== APOOL (MICOS complex subunit MIC27) in Homo sapiens (entries 1 to 243 of 730) ==

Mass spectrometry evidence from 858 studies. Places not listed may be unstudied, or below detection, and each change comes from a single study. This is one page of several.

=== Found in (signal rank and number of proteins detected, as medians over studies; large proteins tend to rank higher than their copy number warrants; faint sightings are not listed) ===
occipital artery  rank 210 of 4200 (1 study)
temporal artery  rank 350 of 4200 (1 study)
interventricular septum  rank 460 of 5400 (1 study)
right atrium  rank 460 of 5200 (2 studies, 390 to 530)
left atrium  rank 470 of 5300 (1 study)
left ventricle  rank 460 of 5000 (5 studies, 380 to 970)
right ventricle myocardium  rank 400 of 2600 (1 study)
left ventricle myocardium  rank 430 of 2700 (2 studies, 310 to 560)
heart left ventricle  rank 540 of 3100 (5 studies, 420 to 830)
mammary xenograft tumor (Homo sapiens with Mus musculus)  rank 900 of 8100 (1 study)
type 1 skeletal muscle fibers  rank 440 of 1900 (1 study)
type 2 skeletal muscle fibers  rank 480 of 1900 (1 study)
muscle-tendon tissue  rank 600 of 3000 (1 study)
soleus muscle  rank 780 of 4700 (2 studies, 740 to 820)
prostate tumor orthograft (Homo sapiens with Mus musculus)  rank 640 of 3000 (1 study)
prostate cancer organoids  rank 1100 of 7100 (1 study)
skeletal muscle  rank 600 of 2100 (16 studies, middle half 540 to 710)
adipocytes  rank 840 of 3700 (2 studies, 710 to 970)
thoracic aorta  rank 1200 of 6800 (1 study)
patient-derived tumoroids  rank 1200 of 6600 (1 study)
left atrial appendage  rank 670 of 2200 (1 study)
MKN45 cells  rank 720 of 2400 (1 study)
right atrial appendage  rank 920 of 3900 (1 study)
LGG275 astrocytoma cells  rank 1100 of 5300 (1 study)
PEO1 cells  rank 1200 of 6300 (1 study)
myocardium  rank 840 of 2800 (1 study)
kidney cortex  rank 1100 of 4600 (2 studies, 1000 to 1100)
bile duct  rank 1100 of 4600 (1 study)
head and neck squamous cell carcinoma tumor  rank 1500 of 9200 (1 study)
placental villi (Homo sapiens with Zika virus)  rank 900 of 3200 (1 study)
skeletal muscle fibers  rank 770 of 2300 (6 studies, 480 to 1000)
OV231 cells  rank 1400 of 7200 (1 study)
heart  rank 860 of 2800 (5 studies, 470 to 1400)
prefrontal cortex  rank 1500 of 8500 (1 study)
LS1034 cells  rank 1500 of 7900 (1 study)
liver spheroids  rank 1300 of 5900 (1 study)
glioblastoma primary cells  rank 940 of 3200 (1 study)
mesenchymal stem cells  rank 1300 of 6300 (3 studies, 1100 to 4200)
blastocyst  rank 1300 of 5800 (1 study)
placental villi  rank 970 of 3200 (1 study)
skin-derived mast cells  rank 1100 of 4100 (1 study)
bone marrow mesenchymal stromal cells  rank 1200 of 4800 (2 studies, 820 to 1600)
kidney  rank 1100 of 3900 (5 studies, 510 to 1700)
iPSC-derived endothelial cells  rank 1500 of 6700 (1 study)
craniopharyngioma  rank 1100 of 3600 (1 study)
primary hepatocytes  rank 1400 of 5400 (2 studies, 1200 to 1600)
SNU-387 cells  rank 1500 of 6300 (2 studies, 840 to 2200)
2-cell embryo  rank 1500 of 6100 (1 study)
myotubes  rank 1200 of 3700 (2 studies, 1100 to 1200)
skin tumor  rank 1600 of 6500 (1 study)
synovial fibroblasts  rank 1500 of 6000 (1 study)
NUGC-4 cells  rank 950 of 2300 (1 study)
cerebral cortex  rank 1500 of 5600 (3 studies, 1300 to 1600)
jejunal enterocytes  rank 1600 of 6200 (1 study)
N/TERT-1 keratinocytes  rank 1700 of 6900 (1 study)
skin organoid epidermis  rank 1700 of 7100 (1 study)
LNCaP AI cells  rank 1700 of 6700 (1 study)
ABC-1 cells  rank 1200 of 3300 (1 study)
acute myeloid leukemia cells  rank 1400 of 4300 (1 study)
iPSC-derived cardiomyocytes  rank 1400 of 4600 (6 studies, 1100 to 3800)
LNCaP cells  rank 1700 of 6100 (6 studies, 1400 to 3700)
brainstem  rank 1400 of 4000 (1 study)
OVCAR-3 cells  rank 2000 of 8700 (2 studies, 1000 to 3000)
valve interstitial cells  rank 1900 of 7600 (1 study)
CD4+ T cells  rank 1600 of 5200 (2 studies, 1300 to 1900)
synovial membrane  rank 1800 of 7000 (1 study)
KM12 cells  rank 1600 of 5500 (2 studies, 760 to 2500)
hepatocytes  rank 1300 of 3500 (7 studies, 1100 to 1600)
PC-3 cells  rank 1800 of 6600 (8 studies, middle half 1600 to 2700)
AML blasts  rank 1700 of 5800 (2 studies, 1200 to 2200)
proximal tubular epithelial cells  rank 1800 of 6400 (1 study)
low-grade serous ovarian carcinoma cell lines  rank 1700 of 5500 (1 study)
peripheral blood leukocytes  rank 1400 of 4100 (1 study)
A673 cells  rank 1800 of 5900 (2 studies, 1400 to 2100)
hepatocyte spheroids  rank 1300 of 3200 (3 studies, 930 to 1300)
cardiac organoids  rank 1700 of 5200 (2 studies, 1500 to 1800)
subcutaneous adipose tissue  rank 1500 of 3900 (3 studies, 1400 to 2600)
urinary bladder  rank 1600 of 4600 (1 study)
VCaP cells  rank 1900 of 6300 (2 studies, 1600 to 2100)
peripheral blood mononuclear cells  rank 1800 of 6100 (4 studies, 1200 to 2700)
hippocampus  rank 1500 of 4100 (2 studies, 1400 to 1600)
bladder cancer cell lines  rank 1700 of 4900 (1 study)
TT cells  rank 2200 of 8100 (1 study)
anterior lens capsule  rank 1800 of 5500 (1 study)
microglia  rank 2100 of 7200 (1 study)
leukemic stem/progenitor cells  rank 2200 of 7800 (1 study)
HepaRG cells  rank 1100 of 2200 (2 studies, 1100 to 1200)
hepatic stellate cells  rank 2000 of 6400 (1 study)
intestinal organoid monolayers (Homo sapiens with microbial community)  rank 2000 of 6300 (1 study)
germinal vesicle oocytes  rank 1900 of 6000 (1 study)
MCF10A cells  rank 2000 of 6300 (7 studies, 1500 to 3500)
MCF7-TR cells  rank 890 of 1300 (1 study)
myospheres  rank 1200 of 2500 (1 study)
AsPC-1 cells  rank 2100 of 6700 (1 study)
HCCLM3 cells  rank 1900 of 5800 (1 study)
THP-1 macrophages  rank 1700 of 4800 (9 studies, middle half 1500 to 2800)
3D bone model  rank 1500 of 3300 (1 study)
adrenal medulla  rank 1300 of 2400 (1 study)
astrocytes  rank 1900 of 5600 (1 study)
placenta barrier model  rank 2200 of 7000 (1 study)
iris  rank 1400 of 2800 (1 study)
MCF7 and T47D cells  rank 2200 of 7400 (1 study)
LS180 cells  rank 2700 of 11000 (1 study)
blood neutrophils  rank 1700 of 4300 (3 studies, 1200 to 3000)
SK-N-SH cells (Homo sapiens with Severe acute respiratory syndrome coronavirus 2)  rank 1800 of 4600 (1 study)
Hs 578T cells  rank 2000 of 5800 (1 study)
olfactory bulb  rank 1500 of 3300 (1 study)
mobilized peripheral blood CD34+ cells  rank 2400 of 8300 (1 study)
iPSC-derived macrophages  rank 1900 of 5300 (3 studies, 1700 to 2400)
dentate gyrus  rank 1800 of 4900 (1 study)
blood platelets  rank 1600 of 3700 (2 studies)
skeletal muscle myotubes  rank 1500 of 3400 (2 studies, 1200 to 1900)
A549 cells (Homo sapiens with Influenza A virus)  rank 2400 of 8600 (3 studies, 1100 to 2800)
HK-2 cells (Homo sapiens with Severe acute respiratory syndrome coronavirus 2)  rank 1700 of 4300 (1 study)
glioblastoma stem cells  rank 1300 of 2500 (1 study)
pancreas  rank 1800 of 4400 (4 studies, 1600 to 4000)
paraganglioma  rank 1600 of 3500 (1 study)
SK-N-BE(2)-C cells  rank 1800 of 4700 (1 study)
liver  rank 1800 of 4800 (18 studies, middle half 1400 to 2100)
adipose tissue mast cells  rank 1500 of 3000 (1 study)
iPSC-derived microglia  rank 2200 of 6500 (3 studies, 1200 to 4200)
cultured adipocytes  rank 2100 of 6000 (1 study)
mitral valve  rank 1500 of 3000 (1 study)
premotor cortex  rank 1600 of 3700 (1 study)
thyroid  rank 1200 of 2100 (2 studies, 1200 to 1300)
pericytes  rank 2200 of 6500 (1 study)
THP-1 cells (Homo sapiens with Semliki Forest virus)  rank 1900 of 4900 (1 study)
peripheral blood AML blasts  rank 2100 of 5500 (1 study)
SNU-C5 cells (Homo sapiens with Escherichia coli)  rank 2600 of 9100 (1 study)
platelets  rank 1600 of 3500 (4 studies, 750 to 2000)
temporal cortex  rank 1900 of 4800 (2 studies, 1600 to 2300)
U2OS cells  rank 2300 of 6700 (12 studies, middle half 1700 to 2700)
astrocytes (Homo sapiens with Human immunodeficiency virus 1 with Severe acute respiratory syndrome coronavirus 2)  rank 2100 of 5600 (1 study)
bronchoalveolar lavage fluid  rank 1900 of 4600 (1 study)
HPAF-II cells  rank 1700 of 3400 (2 studies, 1200 to 2100)
cerebellum  rank 1700 of 3700 (4 studies, 1500 to 2500)
Ramos cells  rank 2300 of 6600 (3 studies, 1000 to 2700)
RERF-LC-KJ cells  rank 1600 of 3300 (1 study)
liver metastasis  rank 2400 of 7000 (1 study)
stem cell-derived cardiomyocyte aggregates  rank 1800 of 4000 (1 study)
LX-2 cells  rank 2400 of 7300 (2 studies, 1700 to 3200)
skin mast cells  rank 1500 of 2900 (1 study)
cardiac microtissue  rank 1600 of 3300 (1 study)
femoral artery  rank 1700 of 3600 (1 study)
astrocytes (Homo sapiens with Severe acute respiratory syndrome coronavirus 2)  rank 2100 of 5600 (1 study)
CD4+CCR6+ T cells  rank 2000 of 5000 (1 study)
SK-MEL-28 cells  rank 2400 of 7000 (2 studies, 1900 to 2900)
T47D cells  rank 2200 of 5900 (3 studies, 2100 to 3800)
dermal fibroblasts  rank 2200 of 5700 (8 studies, middle half 1700 to 3200)
adrenal gland  rank 2300 of 6300 (3 studies, 2000 to 3000)
iPSC-derived cardioids  rank 2000 of 4600 (1 study)
RC-K8 cells  rank 2600 of 7800 (1 study)
SNU-C5 cells  rank 2600 of 8000 (1 study)
olfactory mucosa  rank 1700 of 3300 (1 study)
chronic lymphocytic leukemia cells  rank 1800 of 3800 (3 studies, 1800 to 1900)
pancreatic cancer cells  rank 2300 of 6300 (3 studies, 1700 to 2400)
HFFF-TERT fibroblasts (Homo sapiens with Human betaherpesvirus 5)  rank 2500 of 7000 (2 studies, 2300 to 2600)
HFF-1 cells  rank 2200 of 5400 (3 studies, 2000 to 3500)
pericytes (Homo sapiens with Severe acute respiratory syndrome coronavirus 2)  rank 2400 of 6500 (1 study)
differentiated neurons  rank 1700 of 3200 (1 study)
colon submucosa/wall  rank 1600 of 3000 (1 study)
frontal cortex  rank 1800 of 3700 (1 study)
AML cells  rank 2200 of 5700 (3 studies, 1500 to 2900)
ileum  rank 1800 of 3500 (1 study)
lung tumor  rank 2000 of 4700 (3 studies, 1800 to 3200)
Ishikawa cells  rank 2200 of 5400 (2 studies, 1900 to 2500)
RH36 cells  rank 1900 of 4300 (1 study)
CD34+ hematopoietic stem/progenitor cells  rank 2500 of 7000 (1 study)
keratinocytes  rank 1900 of 4300 (3 studies, 1800 to 2200)
iPSC-derived neurons  rank 2600 of 7500 (4 studies, 2100 to 5000)
peripheral blood leukemia cells  rank 2200 of 5600 (3 studies, 1700 to 2300)
CD3+ T cells  rank 1700 of 3100 (1 study)
white matter  rank 2200 of 5200 (2 studies, 1200 to 3100)
blood outgrowth endothelial cells  rank 2700 of 8300 (1 study)
HaCaT cells  rank 2500 of 7100 (4 studies, 2200 to 4300)
OECM-1 cells  rank 2500 of 6700 (1 study)
pericytes (Homo sapiens with Human immunodeficiency virus 1 with Severe acute respiratory syndrome coronavirus 2)  rank 2400 of 6500 (1 study)
naive B cells  rank 1700 of 3300 (2 studies, 1300 to 2200)
esophagus  rank 2300 of 5800 (3 studies, 950 to 3500)
MEG-01 cells  rank 2600 of 7300 (2 studies, 2300 to 2900)
H460 cells  rank 2500 of 6500 (1 study)
SK-N-BE(2) cells  rank 2500 of 6600 (2 studies, 2000 to 3000)
Ewing sarcoma cells  rank 2600 of 7300 (1 study)
K029A cells  rank 2500 of 6600 (1 study)
OMM2.5 cells  rank 1800 of 3400 (1 study)
brown adipocytes  rank 1700 of 3100 (1 study)
dermal microvascular endothelial cells  rank 2500 of 6500 (1 study)
monocyte-derived macrophages  rank 2300 of 5700 (7 studies, 1600 to 3500)
memory T cells  rank 2300 of 5500 (1 study)
jejunal mucosa  rank 2500 of 6400 (1 study)
BT-474 cells  rank 2700 of 7700 (2 studies, 1900 to 3500)
SK-OV-3 cells  rank 1900 of 3900 (1 study)
colon mucosa  rank 2000 of 4200 (3 studies, 1900 to 2300)
iPSC-derived midbrain dopaminergic neurons  rank 2600 of 6800 (2 studies, 2500 to 2700)
AC16 cells (Homo sapiens with Severe acute respiratory syndrome coronavirus 2)  rank 2100 of 4400 (1 study)
Panc-1 cells  rank 2500 of 6600 (5 studies, 1800 to 4200)
HMy2.C1R cells  rank 2800 of 7700 (1 study)
visceral adipose tissue  rank 1500 of 2400 (2 studies)
C3A cells  rank 1900 of 3400 (1 study)
HAP1 cells  rank 2700 of 7100 (10 studies, middle half 2200 to 3600)
bone marrow plasma cells  rank 2200 of 4900 (2 studies, 1600 to 2800)
carotid atherosclerotic plaque  rank 1700 of 3000 (2 studies, 1100 to 2400)
colorectal adenoma  rank 2500 of 6300 (2 studies, 1800 to 3200)
iPSC-derived retinal pigment epithelium  rank 2800 of 7600 (1 study)
retinal pigment epithelium  rank 2700 of 7100 (1 study)
Capan-2 cells  rank 2200 of 4900 (1 study)
KM12C cells  rank 2600 of 6800 (1 study)
organotypic epidermis  rank 2600 of 6700 (1 study)
HFFF2 cells  rank 2600 of 6700 (1 study)
TIG-3 cells  rank 2600 of 6700 (1 study)
QH cells  rank 1900 of 3500 (1 study)
glioblastoma tumor  rank 1800 of 3100 (1 study)
conventional CD4+ T cells  rank 1800 of 3000 (1 study)
SW480 cells  rank 2800 of 7400 (6 studies, 2100 to 4200)
occipital cortex  rank 2000 of 3800 (1 study)
SCaBER cells  rank 2400 of 5400 (1 study)
MRC-5 cells  rank 2500 of 5900 (1 study)
imBMEP-A cells  rank 1900 of 3500 (1 study)
THP-1 cells (Homo sapiens with Mycobacterium marinum)  rank 1800 of 3100 (1 study)
OMM2.3 cells  rank 1900 of 3300 (1 study)
luminal progenitor cells  rank 2500 of 5800 (1 study)
prostate cancer cells  rank 3000 of 8400 (2 studies)
SUM159PT cells  rank 2400 of 5600 (3 studies, 2300 to 3000)
metastatic pancreatic ductal adenocarcinoma tumor  rank 2700 of 7000 (1 study)
DKFZ-BT66 cells  rank 2500 of 5700 (1 study)
cardiac endothelial cells  rank 3000 of 8400 (1 study)
ARPE-19 cells  rank 2700 of 6600 (2 studies, 2400 to 2900)
bone marrow mesenchymal stem cells  rank 2200 of 4400 (2 studies, 1200 to 3200)
KCNR cells  rank 3100 of 8700 (1 study)
KYSE-270 cells  rank 3000 of 8300 (1 study)
endothelial colony forming cells  rank 3000 of 8300 (1 study)
T-REx-293 cells  rank 3100 of 8900 (1 study)
Panc 10.05 cells  rank 2400 of 5500 (1 study)
MRC-5 cells (Homo sapiens with Simian adenovirus Y25 with Severe acute respiratory syndrome coronavirus 2)  rank 2500 of 5900 (1 study)
KM12SM cells  rank 2700 of 6700 (1 study)
naive T cells  rank 2400 of 5400 (1 study)
HEK293T cells (Homo sapiens with Severe acute respiratory syndrome coronavirus 2)  rank 2400 of 5200 (1 study)
HepG2 cells  rank 2800 of 7200 (15 studies, middle half 2400 to 3300)
gastric cancer cell lines  rank 2900 of 7500 (1 study)
induced neurons  rank 2900 of 7600 (3 studies, 2600 to 3200)
HFF-1 cells (Homo sapiens with Human betaherpesvirus 5)  rank 2400 of 5100 (1 study)
RD cells  rank 2900 of 7700 (2 studies, 2600 to 3200)
induced hepatocytes  rank 2600 of 5900 (1 study)